**Sus scrofa FICD, Protein adenylyltransferase FICD [A0A0B8RVW7]**

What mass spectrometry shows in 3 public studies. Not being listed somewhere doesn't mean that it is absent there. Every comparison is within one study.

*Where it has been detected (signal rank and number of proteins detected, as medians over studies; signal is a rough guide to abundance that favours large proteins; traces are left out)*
pituitary gland  rank 2300 of 6400 (1 study)
pancreas  rank 4300 of 6900 (1 study)
anterior pituitary cells  rank 4300 of 6400 (1 study)